# XP_017260642.1 cytochrome c oxidase subunit 4 isoform 1, mitochondrial, Kryptolebias marmoratus

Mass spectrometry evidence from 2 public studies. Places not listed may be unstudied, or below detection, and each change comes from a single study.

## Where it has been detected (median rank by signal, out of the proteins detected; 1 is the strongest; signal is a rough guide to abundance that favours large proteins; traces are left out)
  forebrain; rank 220 of 1200 (1 study)
  brain; rank 220 of 810 (1 study)
  liver; rank 300 of 800 (1 study)